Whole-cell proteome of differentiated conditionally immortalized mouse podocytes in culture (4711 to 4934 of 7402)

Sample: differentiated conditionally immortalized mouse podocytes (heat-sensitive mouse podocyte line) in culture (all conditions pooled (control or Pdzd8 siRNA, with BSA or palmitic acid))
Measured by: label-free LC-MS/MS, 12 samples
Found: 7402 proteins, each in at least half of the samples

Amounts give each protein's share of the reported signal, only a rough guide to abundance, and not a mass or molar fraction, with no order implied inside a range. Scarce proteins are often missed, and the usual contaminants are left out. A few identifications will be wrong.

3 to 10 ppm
Gene	Accession	Name
Abca7	Q91V24	ATP-binding cassette sub-family A member 7
Abhd6	Q8R2Y0	Monoacylglycerol lipase ABHD6
Abl2	Q4JIM5	Tyrosine-protein kinase ABL2
Acad10	Q8K370	Acyl-CoA dehydrogenase family member 10
Acad12	D3Z7X0	Acyl-Coenzyme A dehydrogenase family, member 12
Acat2	Q8CAY6	Acetyl-CoA acetyltransferase, cytosolic
Adamts4	Q8BNJ2	A disintegrin and metalloproteinase with thrombospondin motifs 4
Adgrg6	Q6F3F9	Adhesion G-protein coupled receptor G6
Aldh5a1	Q8BWF0	Succinate-semialdehyde dehydrogenase, mitochondrial
Alkbh3	Q8K1E6	Alpha-ketoglutarate-dependent dioxygenase alkB homolog 3
Alkbh8	Q80Y20	tRNA (carboxymethyluridine(34)-5-O)-methyltransferase ALKBH8
Amz2	Q400C8	Archaemetzincin-2
Ankrd13d	Q6PD24	Ankyrin repeat domain-containing protein 13D
Ankrd50	A6H6J9	Ankyrin repeat domain 50
Antkmt	Q501J2	Adenine nucleotide translocase lysine N-methyltransferase
Aox1	O54754	Aldehyde oxidase 1
Ap3s1	Q9DCR2	AP-3 complex subunit sigma-1
Ap4b1	Q9WV76	AP-4 complex subunit beta-1
Arl6	O88848	ADP-ribosylation factor-like protein 6
Armcx3	Q8BHS6	Armadillo repeat-containing X-linked protein 3
Asap2	Q7SIG6	Arf-GAP with SH3 domain, ANK repeat and PH domain-containing protein 2
Atat1	Q8K341	Alpha-tubulin N-acetyltransferase 1
Atg2b	Q80XK6	Autophagy-related protein 2 homolog B
Atp8a1	P70704	Phospholipid-transporting ATPase IA
B3galt6	Q91Z92	Beta-1,3-galactosyltransferase 6
B4galt7	Q8R087	Beta-1,4-galactosyltransferase 7
Bhmt	O35490	Betaine--homocysteine S-methyltransferase 1
Bmp6	P20722	Bone morphogenetic protein 6
Bmpr2	O35607	Bone morphogenetic protein receptor type-2
Bola2	Q8BGS2	BolA-like protein 2
Bptf	A2A654	Bromodomain PHD finger transcription factor
Brat1	Q8C3R1	Integrator complex assembly factor BRAT1
C2cd2l	Q80X80	Phospholipid transfer protein C2CD2L
Cab39l	Q9DB16	Calcium-binding protein 39-like
Cav1	P49817	Caveolin-1
Cav2	Q9WVC3	Caveolin-2
Cd274	Q9EP73	Programmed cell death 1 ligand 1
Cd99l2	Q8BIF0	CD99 antigen-like protein 2
Cdc42ep4	Q9JM96	Cdc42 effector protein 4
Cep41	Q99NF3	Centrosomal protein of 41 kDa
Chpf2	Q3UU43	Hexosyltransferase
Ciao3	Q7TMW6	Cytosolic iron-sulfur assembly component 3
Ciz1	Q8VEH2	CDKN1A interacting zinc finger protein 1
Cmip	Q9D486	C-Maf-inducing protein
Cnot11	Q9CWN7	CCR4-NOT transcription complex subunit 11
Cpeb4	Q7TN98	Cytoplasmic polyadenylation element-binding protein 4
Cpsf4	Q8BQZ5	Cleavage and polyadenylation specificity factor subunit 4
Ctnnd2	O35927	Catenin delta-2
Custos	Q3UY34	Protein CUSTOS
Cxxc1	Q9CWW7	CXXC-type zinc finger protein 1
Dad1	P61804	Dolichyl-diphosphooligosaccharide--protein glycosyltransferase subunit DAD1
Dbr1	Q923B1	Lariat debranching enzyme
Ddx47	Q9CWX9	Probable ATP-dependent RNA helicase DDX47
Ddx56	Q9D0R4	Probable ATP-dependent RNA helicase DDX56
Degs1	O09005	Sphingolipid delta(4)-desaturase DES1
Depdc5	P61460	GATOR1 complex protein DEPDC5
Derl1	Q99J56	Derlin-1
Dhx40	Q6PE54	Probable ATP-dependent RNA helicase DHX40
Dhx8	A2A4P0	ATP-dependent RNA helicase DHX8
Dph5	Q9CWQ0	Diphthine methyl ester synthase
Dpysl3	Q62188	Dihydropyrimidinase-related protein 3
Dus2	Q9D7B1	tRNA-dihydrouridine(20) synthase [NAD(P)+]-like
Dync2i1	Q8C761	Cytoplasmic dynein 2 intermediate chain 1
Efcab7	Q8VDY4	EF-hand calcium-binding domain-containing protein 7
Ei24	Q61070	Etoposide-induced protein 2.4
Ell	O08856	RNA polymerase II elongation factor ELL
Elp5	Q99L85	Elongator complex protein 5
Ercc2	O08811	General transcription and DNA repair factor IIH helicase subunit XPD
Erf	P70459	ETS domain-containing transcription factor ERF
Esf1	Q3V1V3	ESF1 homolog
F2r	P30558	Proteinase-activated receptor 1
Fam171a2	A2A699	Protein FAM171A2
Fastkd2	Q922E6	FAST kinase domain-containing protein 2, mitochondrial
Fbxo2	Q80UW2	F-box only protein 2
Fbxw11	Q5SRY7	F-box/WD repeat-containing protein 11
Fzd1	O70421	Frizzled-1
Gas2l1	Q8JZP9	GAS2-like protein 1
Gatb	Q99JT1	Glutamyl-tRNA(Gln) amidotransferase subunit B, mitochondrial
Gem	P55041	GTP-binding protein GEM
Gfod2	Q9CYH5	Glucose-fructose oxidoreductase domain-containing protein 2
Gga3	Q8BMI3	ADP-ribosylation factor-binding protein GGA3
Golph3l	Q8R088	Golgi phosphoprotein 3-like
Gpam	Q61586	Glycerol-3-phosphate acyltransferase 1, mitochondrial
Gtf2h4	O70422	General transcription factor IIH subunit 4
Gtpbp6	Q3U6U5	Putative GTP-binding protein 6
Hdhd2	Q3UGR5	Haloacid dehalogenase-like hydrolase domain-containing protein 2
Herc2	Q4U2R1	E3 ubiquitin-protein ligase HERC2
Hira	Q61666	Protein HIRA
Ifi204	P0DOV2	Interferon-activable protein 204
Ift81	O35594	Intraflagellar transport protein 81 homolog
Iigp1	Q9QZ85	Interferon-inducible GTPase 1
Inpp4a	Q9EPW0	Inositol polyphosphate-4-phosphatase type I A
Ints2	Q80UK8	Integrator complex subunit 2
Katnb1	Q8BG40	Katanin p80 WD40 repeat-containing subunit B1
Kbtbd2	G3X9X1	Kelch repeat and BTB domain-containing protein 2
Kiaa0513	Q8R0A7	Uncharacterized protein KIAA0513
Klhl11	Q8CE33	Kelch-like protein 11
Kpna1	Q60960	Importin subunit alpha-5
Kpna2	P52293	Importin subunit alpha-1
L3hypdh	Q9CXA2	Trans-L-3-hydroxyproline dehydratase
Lamtor5	Q9D1L9	Ragulator complex protein LAMTOR5
Limk2	O54785	LIM domain kinase 2
Lpgat1	Q91YX5	Acyl-CoA:lysophosphatidylglycerol acyltransferase 1
Lsm4	Q9QXA5	U6 snRNA-associated Sm-like protein LSm4
Mak16	Q8BGS0	Protein MAK16 homolog
Map3k3	Q61084	Mitogen-activated protein kinase kinase kinase 3
Mcl1	P97287	Induced myeloid leukemia cell differentiation protein Mcl-1 homolog
Med16	Q6PGF3	Mediator of RNA polymerase II transcription subunit 16
Men1	O88559	Menin
Mfap3l	Q9D3X9	Microfibrillar-associated protein 3-like
Mgat1	P27808	Alpha-1,3-mannosyl-glycoprotein 2-beta-N-acetylglucosaminyltransferase
Mib2	Q8R516	E3 ubiquitin-protein ligase MIB2
Mocos	Q14CH1	Molybdenum cofactor sulfurase
Mpdu1	Q9R0Q9	Mannose-P-dolichol utilization defect 1 protein
Mrpl1	Q99N96	Large ribosomal subunit protein uL1m
Mrps2	Q924T2	Small ribosomal subunit protein uS2m
Mrps34	Q9JIK9	Small ribosomal subunit protein mS34
Naa12	Q9CQX6	N-terminal amino-acid N(alpha)-acetyltransferase NatA
Naaa	Q9D7V9	N-acylethanolamine-hydrolyzing acid amidase
Nab1	Q61122	NGFI-A-binding protein 1
Narf	Q9CYQ7	Nuclear prelamin A recognition factor
Ncoa7	Q6DFV7	Nuclear receptor coactivator 7
Ndufa5	Q9CPP6	NADH dehydrogenase [ubiquinone] 1 alpha subcomplex subunit 5
Ndufab1	Q9CR21	Acyl carrier protein, mitochondrial
Nek3	Q9R0A5	Serine/threonine-protein kinase Nek3
Nemp1	Q6ZQE4	Nuclear envelope integral membrane protein 1
Nfia	Q02780	Nuclear factor 1 A-type
Nfic	P70255	Nuclear factor 1 C-type
Noa1	Q9JJG9	Nitric oxide-associated protein 1
Noct	O35710	Nocturnin
Nprl3	Q8VIJ8	GATOR1 complex protein NPRL3
Nr2f6	P43136	Nuclear receptor subfamily 2 group F member 6
Nrip2	Q9JHR9	Nuclear receptor-interacting protein 2
Nt5c3a	Q9D020	Cytosolic 5'-nucleotidase 3A
Nudt16	Q6P3D0	U8 snoRNA-decapping enzyme
Nudt19	P11930	Acyl-coenzyme A diphosphatase NUDT19
Ogfod3	Q9D136	2-oxoglutarate and iron-dependent oxygenase domain-containing protein 3
Pag1	Q3U1F9	Phosphoprotein associated with glycosphingolipid-enriched microdomains 1
Pcif1	P59114	mRNA (2'-O-methyladenosine-N(6)-)-methyltransferase
Pde6d	O55057	Retinal rod rhodopsin-sensitive cGMP 3',5'-cyclic phosphodiesterase subunit delta
Pear1	Q8VIK5	Platelet endothelial aggregation receptor 1
Pex3	Q9QXY9	Peroxisomal biogenesis factor 3
Phc3	Q8CHP6	Polyhomeotic-like protein 3
Phf2	Q9WTU0	Lysine-specific demethylase PHF2
Plekhg5	Q66T02	Pleckstrin homology domain-containing family G member 5
Plpp6	Q9D4F2	Polyisoprenoid diphosphate/phosphate phosphohydrolase PLPP6
Pold2	O35654	DNA polymerase delta subunit 2
Polr2e	Q80UW8	DNA-directed RNA polymerases I, II, and III subunit RPABC1
Pomt1	Q8R2R1	Protein O-mannosyl-transferase 1
Ppil3	Q9D6L8	Peptidyl-prolyl cis-trans isomerase-like 3
Ppip5k1	A2ARP1	Inositol hexakisphosphate and diphosphoinositol-pentakisphosphate kinase 1
Ppm1h	Q3UYC0	Protein phosphatase 1H
Prkag2	Q91WG5	5'-AMP-activated protein kinase subunit gamma-2
Prmt7	Q922X9	Protein arginine N-methyltransferase 7
Ptdss2	Q9Z1X2	Phosphatidylserine synthase 2
Ptgr3	Q8BGC4	Prostaglandin reductase-3
Q9CYI0	Q9CYI0	Protein Njmu-R1
Raet1e	Q9CZQ6	Retinoic acid early-inducible protein 1-epsilon
Rasa2	P58069	Ras GTPase-activating protein 2
Rasal2	E9PW37	RAS protein activator like 2
Rbm19	Q8R3C6	Probable RNA-binding protein 19
Rc3h1	Q4VGL6	Roquin-1
Rcbtb1	Q6NXM2	RCC1 and BTB domain-containing protein 1
Rel	P15307	Proto-oncogene c-Rel
Rere	Q80TZ9	Arginine-glutamic acid dipeptide repeats protein
Retreg2	Q6NS82	Reticulophagy regulator 2
Rfk	Q8CFV9	Riboflavin kinase
Rmnd5a	Q80YQ8	E3 ubiquitin-protein ligase RMND5A
Rnf167	Q91XF4	E3 ubiquitin-protein ligase RNF167
Rpap2	Q8VC34	Putative RNA polymerase II subunit B1 CTD phosphatase Rpap2
Rps6kc1	Q8BLK9	Ribosomal protein S6 kinase delta-1
Rrp7a	Q9D1C9	Ribosomal RNA-processing protein 7 homolog A
Rtn4ip1	Q924D0	NAD(P)H oxidoreductase RTN4IP1, mitochondrial
Saal1	Q9D2C2	Protein SAAL1
Sap18	O55128	Histone deacetylase complex subunit SAP18
Sars2	Q9JJL8	Serine--tRNA ligase, mitochondrial
Sema4d	O09126	Semaphorin-4D
Senp1	P59110	Sentrin-specific protease 1
Senp3	Q9EP97	Sentrin-specific protease 3
Serinc1	Q9QZI8	Serine incorporator 1
Sh3bp5l	Q99LH9	SH3 domain-binding protein 5-like
Sh3kbp1	Q8R550	SH3 domain-containing kinase-binding protein 1
Shpk	Q9D5J6	Sedoheptulokinase
Slc26a11	Q80ZD3	Sodium-independent sulfate anion transporter
Slc35b2	Q91ZN5	Adenosine 3'-phospho 5'-phosphosulfate transporter 1
Slc35e1	Q8CD26	Solute carrier family 35 member E1
Slc4a7	Q8BTY2	Sodium bicarbonate cotransporter 3
Smurf2	A2A5Z6	E3 ubiquitin-protein ligase SMURF2
Srcap	A0A087WQ44	Snf2-related CREBBP activator protein
Taf5l	Q91WQ5	TAF5-like RNA polymerase II p300/CBP-associated factor-associated factor 65 kDa subunit 5L
Tars3	Q8BLY2	Threonine--tRNA ligase 2, cytoplasmic
Tex10	Q3URQ0	Testis-expressed protein 10
Them6	Q80ZW2	Protein THEM6
Thsd4	Q3UTY6	Thrombospondin type-1 domain-containing protein 4
Thtpa	Q8JZL3	Thiamine-triphosphatase
Tle5	P63002	TLE family member 5
Tmem259	Q8CIV2	Membralin
Tor4a	Q8BH02	Torsin-4A
Tox4	Q8BU11	TOX high mobility group box family member 4
Tprg1l	Q9DBS2	Tumor protein p63-regulated gene 1-like protein
Trabd	Q99JY4	TraB domain-containing protein
Tram1	Q91V04	Translocating chain-associated membrane protein 1
Trmt112	Q9DCG9	Multifunctional methyltransferase subunit TRM112-like protein
Trmt6	Q8CE96	tRNA (adenine(58)-N(1))-methyltransferase non-catalytic subunit TRM6
Tsfm	Q9CZR8	Elongation factor Ts, mitochondrial
Ttc7a	Q8BGB2	Tetratricopeptide repeat protein 7A
Tysnd1	Q9DBA6	Peroxisomal leader peptide-processing protease
Ubtd1	Q91WB7	Ubiquitin domain-containing protein 1
Uqcrh	P99028	Cytochrome b-c1 complex subunit 6, mitochondrial
Usf1	Q61069	Upstream stimulatory factor 1
Usp38	Q8BW70	Ubiquitin carboxyl-terminal hydrolase 38
Utp4	Q8R2N2	U3 small nucleolar RNA-associated protein 4 homolog
Utp6	Q8VCY6	U3 small nucleolar RNA-associated protein 6 homolog
Uvssa	Q9D479	UV-stimulated scaffold protein A
Vrk3	Q8K3G5	Serine/threonine-protein kinase VRK3
Wasl	Q91YD9	Actin nucleation-promoting factor WASL
Wipf2	Q6PEV3	WAS/WASL-interacting protein family member 2
Xiap	Q60989	E3 ubiquitin-protein ligase XIAP
Xpnpep3	B7ZMP1	Xaa-Pro aminopeptidase 3
Yeats4	Q9CR11	YEATS domain-containing protein 4
Zer1	Q80ZJ6	Protein zer-1 homolog
Zfp651	E9PZ11	Zinc finger protein 651
Znf346	Q9R0B7	Zinc finger protein 346
Znf687	Q9D2D7	Zinc finger protein 687